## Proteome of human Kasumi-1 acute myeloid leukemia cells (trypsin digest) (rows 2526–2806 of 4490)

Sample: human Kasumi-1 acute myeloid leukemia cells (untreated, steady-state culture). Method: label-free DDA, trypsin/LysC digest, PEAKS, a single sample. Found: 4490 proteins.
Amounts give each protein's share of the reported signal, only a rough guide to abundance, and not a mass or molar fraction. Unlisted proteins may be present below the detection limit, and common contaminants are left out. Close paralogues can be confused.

CC2D1A (Coiled-coil and C2 domain-containing protein 1A) [Q6P1N0]: 16 ppm; BCAS3 (BCAS3 microtubule associated cell migration factor) [Q9H6U6]: 16 ppm; CCDC25 (Coiled-coil domain-containing protein 25) [Q86WR0]: 16 ppm; BAG1 (BAG family molecular chaperone regulator 1) [Q99933]: 16 ppm; ADPRS (ADP-ribosylhydrolase ARH3) [Q9NX46]: 16 ppm; CHURC1 (Protein Churchill) [Q8WUH1]: 16 ppm; TMEM11 (Transmembrane protein 11, mitochondrial) [P17152]: 16 ppm; MAK16 (Protein MAK16 homolog) [Q9BXY0]: 16 ppm; IRAK4 (Interleukin-1 receptor-associated kinase 4) [Q9NWZ3]: 16 ppm; FOXRED1 (FAD-dependent oxidoreductase domain-containing protein 1) [Q96CU9]: 16 ppm; PRSS57 (Serine protease 57) [Q6UWY2]: 16 ppm; DGLUCY (D-glutamate cyclase, mitochondrial) [Q7Z3D6]: 16 ppm; ANKMY2 (Ankyrin repeat and MYND domain-containing protein 2) [Q8IV38]: 16 ppm; NT5C (5'(3')-deoxyribonucleotidase, cytosolic type) [Q8TCD5]: 16 ppm; FAM114A2 (Protein FAM114A2) [Q9NRY5]: 16 ppm; ZMYM4 (Zinc finger MYM-type protein 4) [Q5VZL5]: 16 ppm; IMMT (MICOS complex subunit MIC60) [Q16891]: 16 ppm; INTS3 (Integrator complex subunit 3) [Q68E01]: 16 ppm.
SUDS3 (Sin3 histone deacetylase corepressor complex component SDS3) [Q9H7L9]: 16 ppm; VPS33B (Vacuolar protein sorting-associated protein 33B) [Q9H267]: 16 ppm; CASKIN2 (Caskin-2) [Q8WXE0]: 16 ppm; RRP7A (Ribosomal RNA-processing protein 7 homolog A) [Q9Y3A4]: 16 ppm; PPCS (Phosphopantothenate--cysteine ligase) [Q9HAB8]: 16 ppm; CTNNA1 (Catenin alpha-1) [P35221]: 16 ppm; DUSP3 (Dual specificity protein phosphatase 3) [P51452]: 16 ppm; XRCC3 (DNA repair protein XRCC3) [O43542]: 16 ppm; SDCBP (Syntenin-1) [O00560]: 16 ppm; CCNA2 (Cyclin-A2) [P20248]: 16 ppm; STEEP1 (STING ER exit protein) [Q9H5V9]: 16 ppm; RPP14 (Ribonuclease P protein subunit p14) [O95059]: 16 ppm; ABHD12 (Lysophosphatidylserine lipase ABHD12) [Q8N2K0]: 16 ppm; PYCR2 (Pyrroline-5-carboxylate reductase 2) [Q96C36]: 16 ppm; HEBP1 (Heme-binding protein 1) [Q9NRV9]: 16 ppm; HEATR3 (HEAT repeat-containing protein 3) [Q7Z4Q2]: 16 ppm; GAPDH (Glyceraldehyde-3-phosphate dehydrogenase) [P04406]: 16 ppm; GUSB (Beta-glucuronidase) [P08236]: 16 ppm.
TTK (Dual specificity protein kinase TTK) [P33981]: 16 ppm; SORL1 (Sortilin-related receptor) [Q92673]: 16 ppm; MATK (Megakaryocyte-associated tyrosine-protein kinase) [P42679]: 16 ppm; STAT2 (Signal transducer and activator of transcription 2) [P52630]: 16 ppm; PFKP (ATP-dependent 6-phosphofructokinase, platelet type) [Q01813]: 16 ppm; MEN1 (Menin) [O00255]: 16 ppm; UBQLN2 (Ubiquilin-2) [Q9UHD9]: 16 ppm; LRWD1 (Leucine-rich repeat and WD repeat-containing protein 1) [Q9UFC0]: 16 ppm; FLYWCH2 (FLYWCH family member 2) [Q96CP2]: 16 ppm; TRIP11 (Thyroid receptor-interacting protein 11) [Q15643]: 16 ppm; STX6 (Syntaxin-6) [O43752]: 16 ppm; MRPL34 (Large ribosomal subunit protein bL34m) [Q9BQ48]: 16 ppm; DHODH (Dihydroorotate dehydrogenase (quinone), mitochondrial) [Q02127]: 16 ppm; RPS6KA3 (Ribosomal protein S6 kinase alpha-3) [P51812]: 16 ppm; MRPL14 (Large ribosomal subunit protein uL14m) [Q6P1L8]: 16 ppm; SUN1 (SUN domain-containing protein 1) [O94901]: 16 ppm; SIGMAR1 (Sigma non-opioid intracellular receptor 1) [Q99720]: 16 ppm; TRA2A (Transformer-2 protein homolog alpha) [Q13595]: 16 ppm.
ACSF3 (Malonate--CoA ligase ACSF3, mitochondrial) [Q4G176]: 16 ppm; ARAP1 (Arf-GAP with Rho-GAP domain, ANK repeat and PH domain-containing protein 1) [Q96P48]: 16 ppm; STXBP3 (Syntaxin-binding protein 3) [O00186]: 16 ppm; MRPL16 (Large ribosomal subunit protein uL16m) [Q9NX20]: 16 ppm; RING1 (E3 ubiquitin-protein ligase RING1) [Q06587]: 16 ppm; VKORC1L1 (Vitamin K epoxide reductase complex subunit 1-like protein 1) [Q8N0U8]: 15 ppm; BCL10 (B-cell lymphoma/leukemia 10) [O95999]: 15 ppm; API5 (Apoptosis inhibitor 5) [Q9BZZ5]: 15 ppm; EMC2 (ER membrane protein complex subunit 2) [Q15006]: 15 ppm; MMUT (Methylmalonyl-CoA mutase, mitochondrial) [P22033]: 15 ppm; AAMDC (Mth938 domain-containing protein) [Q9H7C9]: 15 ppm; TEFM (Transcription elongation factor, mitochondrial) [Q96QE5]: 15 ppm; CWF19L1 (CWF19-like protein 1) [Q69YN2]: 15 ppm; NDUFC2 (NADH dehydrogenase [ubiquinone] 1 subunit C2) [O95298]: 15 ppm; CNTRL (Centriolin) [Q7Z7A1]: 15 ppm; IPO8 (Importin-8) [O15397]: 15 ppm; EXOC2 (Exocyst complex component 2) [Q96KP1]: 15 ppm; UBE2G2 (Ubiquitin-conjugating enzyme E2 G2) [P60604]: 15 ppm.
MNAT1 (CDK-activating kinase assembly factor MAT1) [P51948]: 15 ppm; SINHCAF (SIN3-HDAC complex-associated factor) [Q9NP50]: 15 ppm; PLSCR1 (Phospholipid scramblase 1) [O15162]: 15 ppm; SLC25A24 (Mitochondrial adenyl nucleotide antiporter SLC25A24) [Q6NUK1]: 15 ppm; MRPS15 (Small ribosomal subunit protein uS15m) [P82914]: 15 ppm; YAF2 (YY1-associated factor 2) [Q8IY57]: 15 ppm; YTHDF1 (YTH domain-containing family protein 1) [Q9BYJ9]: 15 ppm; DYNLL2 (Dynein light chain 2, cytoplasmic) [Q96FJ2]: 15 ppm; QTRT1 (Queuine tRNA-ribosyltransferase catalytic subunit 1) [Q9BXR0]: 15 ppm; IRAG2 (Inositol 1,4,5-triphosphate receptor associated 2) [Q12912]: 15 ppm; ESAM (Endothelial cell-selective adhesion molecule) [Q96AP7]: 15 ppm; PELO (Protein pelota homolog) [Q9BRX2]: 15 ppm; RAB1A (Ras-related protein Rab-1A) [P62820]: 15 ppm; PURB (Transcriptional regulator protein Pur-beta) [Q96QR8]: 15 ppm; LYRM4 (LYR motif-containing protein 4) [Q9HD34]: 15 ppm; UBA7 (Ubiquitin-like modifier-activating enzyme 7) [P41226]: 15 ppm; GNL3L (Guanine nucleotide-binding protein-like 3-like protein) [Q9NVN8]: 15 ppm; ANAPC1 (Anaphase-promoting complex subunit 1) [Q9H1A4]: 15 ppm.
UBXN4 (UBX domain-containing protein 4) [Q92575]: 15 ppm; POLR2F (DNA-directed RNA polymerases I, II, and III subunit RPABC2) [P61218]: 15 ppm; HDDC2 (5'-deoxynucleotidase HDDC2) [Q7Z4H3]: 15 ppm; COA1 (Cytochrome c oxidase assembly factor 1 homolog) [Q9GZY4]: 15 ppm; FAM168A (Protein FAM168A) [Q92567]: 15 ppm; SETD3 (Actin-histidine N-methyltransferase) [Q86TU7]: 15 ppm; CDK11B (Cyclin-dependent kinase 11B) [P21127]: 15 ppm; LRRC40 (Leucine-rich repeat-containing protein 40) [Q9H9A6]: 15 ppm; EXOSC4 (Exosome complex component RRP41) [Q9NPD3]: 15 ppm; MIOS (GATOR2 complex protein MIOS) [Q9NXC5]: 15 ppm; NDUFS7 (NADH dehydrogenase [ubiquinone] iron-sulfur protein 7, mitochondrial) [O75251]: 15 ppm; SENP3 (Sentrin-specific protease 3) [Q9H4L4]: 15 ppm; CBL (E3 ubiquitin-protein ligase CBL) [P22681]: 15 ppm; ACOT9 (Acyl-coenzyme A thioesterase 9, mitochondrial) [Q9Y305]: 15 ppm; CISD2 (CDGSH iron-sulfur domain-containing protein 2) [Q8N5K1]: 15 ppm; ACTR1A (Alpha-centractin) [P61163]: 15 ppm; CAVIN2 (Caveolae-associated protein 2) [O95810]: 15 ppm; PLEKHF2 (Pleckstrin homology domain-containing family F member 2) [Q9H8W4]: 15 ppm.
GABPA (GA-binding protein alpha chain) [Q06546]: 15 ppm; PRTFDC1 (Phosphoribosyltransferase domain-containing protein 1) [Q9NRG1]: 15 ppm; SEC24B (Protein transport protein Sec24B) [O95487]: 15 ppm; SLC38A10 (Solute carrier family 38 member 10) [Q9HBR0]: 15 ppm; FANCD2 (Fanconi anemia group D2 protein) [Q9BXW9]: 15 ppm; HAT1 (Histone acetyltransferase type B catalytic subunit) [O14929]: 15 ppm; TBC1D13 (TBC1 domain family member 13) [Q9NVG8]: 15 ppm; PIR (Pirin) [O00625]: 15 ppm; NLE1 (Notchless protein homolog 1) [Q9NVX2]: 15 ppm; P2RY8 (S-geranylgeranyl-glutathione receptor P2RY8) [Q86VZ1]: 15 ppm; ORC6 (Origin recognition complex subunit 6) [Q9Y5N6]: 15 ppm; PSMG3 (Proteasome assembly chaperone 3) [Q9BT73]: 15 ppm; IMPA2 (Inositol monophosphatase 2) [O14732]: 15 ppm; NT5C2 (Cytosolic purine 5'-nucleotidase) [P49902]: 15 ppm; PCYT1A (Choline-phosphate cytidylyltransferase A) [P49585]: 15 ppm; RER1 (Protein RER1) [O15258]: 15 ppm; ANTXR2 (Anthrax toxin receptor 2) [P58335]: 15 ppm; GEMIN4 (Gem-associated protein 4) [P57678]: 15 ppm.
SKP2 (S-phase kinase-associated protein 2) [Q13309]: 14 ppm; BOLA1 (BolA-like protein 1) [Q9Y3E2]: 14 ppm; NDUFAF3 (NADH dehydrogenase [ubiquinone] 1 alpha subcomplex assembly factor 3) [Q9BU61]: 14 ppm; CGAS (Cyclic GMP-AMP synthase) [Q8N884]: 14 ppm; NDC80 (Kinetochore protein NDC80 homolog) [O14777]: 14 ppm; NDUFA2 (NADH dehydrogenase [ubiquinone] 1 alpha subcomplex subunit 2) [O43678]: 14 ppm; MRPL47 (Large ribosomal subunit protein uL29m) [Q9HD33]: 14 ppm; SPART (Spartin) [Q8N0X7]: 14 ppm; BRAP (BRCA1-associated protein) [Q7Z569]: 14 ppm; SEH1L (Nucleoporin SEH1) [Q96EE3]: 14 ppm; MBD1 (Methyl-CpG-binding domain protein 1) [Q9UIS9]: 14 ppm; LRIF1 (Ligand-dependent nuclear receptor-interacting factor 1) [Q5T3J3]: 14 ppm; XYLB (Xylulose kinase) [O75191]: 14 ppm; MZT2B (Mitotic-spindle organizing protein 2B) [Q6NZ67]: 14 ppm; MARCHF5 (E3 ubiquitin-protein ligase MARCHF5) [Q9NX47]: 14 ppm; CRELD1 (Protein disulfide isomerase CRELD1) [Q96HD1]: 14 ppm; NXT2 (NTF2-related export protein 2) [Q9NPJ8]: 14 ppm; NMI (N-myc-interactor) [Q13287]: 14 ppm.
CHAC2 (Glutathione-specific gamma-glutamylcyclotransferase 2) [Q8WUX2]: 14 ppm; P2RX4 (P2X purinoceptor 4) [Q99571]: 14 ppm; LRRC20 (Leucine-rich repeat-containing protein 20) [Q8TCA0]: 14 ppm; MAGED2 (Melanoma-associated antigen D2) [Q9UNF1]: 14 ppm; ZCRB1 (Zinc finger CCHC-type and RNA-binding motif-containing protein 1) [Q8TBF4]: 14 ppm; RBM42 (RNA-binding protein 42) [Q9BTD8]: 14 ppm; DHX16 (Pre-mRNA-splicing factor ATP-dependent RNA helicase DHX16) [O60231]: 14 ppm; BLOC1S5 (Biogenesis of lysosome-related organelles complex 1 subunit 5) [Q8TDH9]: 14 ppm; PHAF1 (Phagosome assembly factor 1) [Q9BSU1]: 14 ppm; DRG2 (Developmentally-regulated GTP-binding protein 2) [P55039]: 14 ppm; ESS2 (Splicing factor ESS-2 homolog) [Q96DF8]: 14 ppm; LARP1 (La-related protein 1) [Q6PKG0]: 14 ppm; GTPBP10 (GTP-binding protein 10) [A4D1E9]: 14 ppm; STIM1 (Stromal interaction molecule 1) [Q13586]: 14 ppm; RBM19 (Probable RNA-binding protein 19) [Q9Y4C8]: 14 ppm; STAMBPL1 (AMSH-like protease) [Q96FJ0]: 14 ppm; SLC25A12 (Electrogenic aspartate/glutamate antiporter SLC25A12, mitochondrial) [O75746]: 14 ppm; PON2 (Serum paraoxonase/arylesterase 2) [Q15165]: 14 ppm.
SELENOF (Selenoprotein F) [O60613]: 14 ppm; ATAD2B (ATPase family AAA domain-containing protein 2B) [Q9ULI0]: 14 ppm; HSBP1 (Heat shock factor-binding protein 1) [O75506]: 14 ppm; DDX55 (ATP-dependent RNA helicase DDX55) [Q8NHQ9]: 14 ppm; ZC3H18 (Zinc finger CCCH domain-containing protein 18) [Q86VM9]: 14 ppm; PARN (Poly(A)-specific ribonuclease PARN) [O95453]: 14 ppm; ZC3H7B (Zinc finger CCCH domain-containing protein 7B) [Q9UGR2]: 14 ppm; PRIM2 (DNA primase large subunit) [P49643]: 14 ppm; PHC2 (Polyhomeotic-like protein 2) [Q8IXK0]: 14 ppm; LANCL2 (LanC-like protein 2) [Q9NS86]: 14 ppm; UBE2L6 (Ubiquitin/ISG15-conjugating enzyme E2 L6) [O14933]: 14 ppm; TBC1D9B (TBC1 domain family member 9B) [Q66K14]: 14 ppm; RPS6KA4 (Ribosomal protein S6 kinase alpha-4) [O75676]: 14 ppm; AATF (Protein AATF) [Q9NY61]: 14 ppm; POLA2 (DNA polymerase alpha subunit B) [Q14181]: 14 ppm; CCNK (Cyclin-K) [O75909]: 14 ppm; SEMA4A (Semaphorin-4A) [Q9H3S1]: 14 ppm; METTL13 (eEF1A lysine and N-terminal methyltransferase) [Q8N6R0]: 14 ppm.
KIN (DNA/RNA-binding protein KIN17) [O60870]: 14 ppm; PRKAB1 (5'-AMP-activated protein kinase subunit beta-1) [Q9Y478]: 14 ppm; TRIM56 (E3 ubiquitin-protein ligase TRIM56) [Q9BRZ2]: 14 ppm; HDAC7 (Histone deacetylase 7) [Q8WUI4]: 14 ppm; LOXL3 (Lysyl oxidase homolog 3) [P58215]: 14 ppm; XPC (DNA repair protein complementing XP-C cells) [Q01831]: 14 ppm; PAPSS2 (Bifunctional 3'-phosphoadenosine 5'-phosphosulfate synthase 2) [O95340]: 14 ppm; POLR3F (DNA-directed RNA polymerase III subunit RPC6) [Q9H1D9]: 14 ppm; SCAF1 (Splicing factor, arginine/serine-rich 19) [Q9H7N4]: 14 ppm; FDFT1 (Squalene synthase) [P37268]: 14 ppm; VIRMA (Protein virilizer homolog) [Q69YN4]: 14 ppm; PLEKHA2 (Pleckstrin homology domain-containing family A member 2) [Q9HB19]: 14 ppm; NDUFS4 (NADH dehydrogenase [ubiquinone] iron-sulfur protein 4, mitochondrial) [O43181]: 14 ppm; CIT (Citron Rho-interacting kinase) [O14578]: 13 ppm; HDDC3 (Guanosine-3',5'-bis(diphosphate) 3'-pyrophosphohydrolase MESH1) [Q8N4P3]: 13 ppm; TPM4 (Tropomyosin alpha-4 chain) [P67936]: 13 ppm; ERI3 (ERI1 exoribonuclease 3) [O43414]: 13 ppm; CCDC43 (Coiled-coil domain-containing protein 43) [Q96MW1]: 13 ppm.
GLA (Alpha-galactosidase A) [P06280]: 13 ppm; VPS25 (Vacuolar protein-sorting-associated protein 25) [Q9BRG1]: 13 ppm; VPS52 (Vacuolar protein sorting-associated protein 52 homolog) [Q8N1B4]: 13 ppm; EPPK1 (Epiplakin) [P58107]: 13 ppm; NCOA2 (Nuclear receptor coactivator 2) [Q15596]: 13 ppm; FKBP11 (Peptidyl-prolyl cis-trans isomerase FKBP11) [Q9NYL4]: 13 ppm; DUSP12 (Dual specificity protein phosphatase 12) [Q9UNI6]: 13 ppm; TMT1A (Thiol S-methyltransferase TMT1A) [Q9H8H3]: 13 ppm; DHCR24 (Delta(24)-sterol reductase) [Q15392]: 13 ppm; TRIR (Telomerase RNA component interacting RNase) [Q9BQ61]: 13 ppm; YTHDC2 (3'-5' RNA helicase YTHDC2) [Q9H6S0]: 13 ppm; CTHRC1 (Collagen triple helix repeat-containing protein 1) [Q96CG8]: 13 ppm; ORC2 (Origin recognition complex subunit 2) [Q13416]: 13 ppm; KMT2A (Histone-lysine N-methyltransferase 2A) [Q03164]: 13 ppm; CEP350 (Centrosome-associated protein 350) [Q5VT06]: 13 ppm; HIBCH (3-hydroxyisobutyryl-CoA hydrolase, mitochondrial) [Q6NVY1]: 13 ppm; SPOUT1 (28S rRNA (uridine-N(3))-methyltransferase) [Q5T280]: 13 ppm; EPB41 (Protein 4.1) [P11171]: 13 ppm.
BAG3 (BAG family molecular chaperone regulator 3) [O95817]: 13 ppm; NUDT16L1 (Tudor-interacting repair regulator protein) [Q9BRJ7]: 13 ppm; MRM1 (rRNA methyltransferase 1, mitochondrial) [Q6IN84]: 13 ppm; SIRT1 (NAD-dependent protein deacetylase sirtuin-1) [Q96EB6]: 13 ppm; LRCH4 (Leucine-rich repeat and calponin homology domain-containing protein 4) [O75427]: 13 ppm; EXOC7 (Exocyst complex component 7) [Q9UPT5]: 13 ppm; RFT1 (Man(5)GlcNAc(2)-PP-dolichol translocation protein RFT1) [Q96AA3]: 13 ppm; KDM2A (Lysine-specific demethylase 2A) [Q9Y2K7]: 13 ppm; TTC9C (Tetratricopeptide repeat protein 9C) [Q8N5M4]: 13 ppm; CNNM3 (Metal transporter CNNM3) [Q8NE01]: 13 ppm; SPRYD7 (SPRY domain-containing protein 7) [Q5W111]: 13 ppm; CDCA8 (Borealin) [Q53HL2]: 13 ppm; ZEB2 (Zinc finger E-box-binding homeobox 2) [O60315]: 13 ppm; CCNT1 (Cyclin-T1) [O60563]: 13 ppm; SLC30A1 (Proton-coupled zinc antiporter SLC30A1) [Q9Y6M5]: 13 ppm; UBQLN4 (Ubiquilin-4) [Q9NRR5]: 13 ppm; TRAPPC12 (Trafficking protein particle complex subunit 12) [Q8WVT3]: 13 ppm; LDB1 (LIM domain-binding protein 1) [Q86U70]: 13 ppm.
TOR1AIP1 (Torsin-1A-interacting protein 1) [Q5JTV8]: 13 ppm; MECP2 (Methyl-CpG-binding protein 2) [P51608]: 13 ppm; DNAJC21 (DnaJ homolog subfamily C member 21) [Q5F1R6]: 13 ppm; MRPS35 (Small ribosomal subunit protein mS35) [P82673]: 13 ppm; EMSY (BRCA2-interacting transcriptional repressor EMSY) [Q7Z589]: 13 ppm; PPP1R12A (Protein phosphatase 1 regulatory subunit 12A) [O14974]: 13 ppm; ATM (Serine-protein kinase ATM) [Q13315]: 13 ppm; PSMB10 (Proteasome subunit beta type-10) [P40306]: 13 ppm; POLR3A (DNA-directed RNA polymerase III subunit RPC1) [O14802]: 13 ppm; FTSJ1 (tRNA (cytidine(32)/guanosine(34)-2'-O)-methyltransferase) [Q9UET6]: 12 ppm; MRPL42 (Large ribosomal subunit protein mL42) [Q9Y6G3]: 12 ppm; PTK7 (Inactive tyrosine-protein kinase 7) [Q13308]: 12 ppm; COMMD1 (COMM domain-containing protein 1) [Q8N668]: 12 ppm; SAR1A (Small COPII coat GTPase SAR1A) [Q9NR31]: 12 ppm; SRD5A3 (Polyprenal reductase) [Q9H8P0]: 12 ppm; NRF1 (Nuclear respiratory factor 1) [Q16656]: 12 ppm; TYK2 (Non-receptor tyrosine-protein kinase TYK2) [P29597]: 12 ppm; TUBGCP4 (Gamma-tubulin complex component 4) [Q9UGJ1]: 12 ppm.
CD37 (Leukocyte antigen CD37) [P11049]: 12 ppm; DUS2 (tRNA-dihydrouridine(20) synthase [NAD(P)+]-like) [Q9NX74]: 12 ppm; NUBP1 (Cytosolic Fe-S cluster assembly factor NUBP1) [P53384]: 12 ppm; MFSD1 (Lysosomal dipeptide transporter MFSD1) [Q9H3U5]: 12 ppm; LEMD2 (LEM domain-containing protein 2) [Q8NC56]: 12 ppm; COQ3 (Ubiquinone biosynthesis O-methyltransferase, mitochondrial) [Q9NZJ6]: 12 ppm; VAMP7 (Vesicle-associated membrane protein 7) [P51809]: 12 ppm; HVCN1 (Voltage-gated hydrogen channel 1) [Q96D96]: 12 ppm; EHHADH (Peroxisomal bifunctional enzyme) [Q08426]: 12 ppm; CMC1 (COX assembly mitochondrial protein homolog) [Q7Z7K0]: 12 ppm; ADAR (Double-stranded RNA-specific adenosine deaminase) [P55265]: 12 ppm; EIF4G3 (Eukaryotic translation initiation factor 4 gamma 3) [O43432]: 12 ppm; RELL1 (RELT-like protein 1) [Q8IUW5]: 12 ppm; FAM76B (Protein FAM76B) [Q5HYJ3]: 12 ppm; TPBG (Trophoblast glycoprotein) [Q13641]: 12 ppm; FADS1 (Acyl-CoA (8-3)-desaturase) [O60427]: 12 ppm; EBP (3-beta-hydroxysteroid-Delta(8),Delta(7)-isomerase) [Q15125]: 12 ppm; SLU7 (Pre-mRNA-splicing factor SLU7) [O95391]: 12 ppm.
NEK7 (Serine/threonine-protein kinase Nek7) [Q8TDX7]: 12 ppm; UBE3C (Ubiquitin-protein ligase E3C) [Q15386]: 12 ppm; WDR11 (WD repeat-containing protein 11) [Q9BZH6]: 12 ppm; RAB35 (Ras-related protein Rab-35) [Q15286]: 12 ppm; NDUFB5 (NADH dehydrogenase [ubiquinone] 1 beta subcomplex subunit 5, mitochondrial) [O43674]: 12 ppm; NEO1 (Neogenin) [Q92859]: 12 ppm; DOCK10 (Dedicator of cytokinesis protein 10) [Q96BY6]: 12 ppm; HACL1 (2-hydroxyacyl-CoA lyase 1) [Q9UJ83]: 12 ppm; TARBP2 (RISC-loading complex subunit TARBP2) [Q15633]: 12 ppm; AAR2 (Protein AAR2 homolog) [Q9Y312]: 12 ppm; NSMCE1 (Non-structural maintenance of chromosomes element 1 homolog) [Q8WV22]: 12 ppm.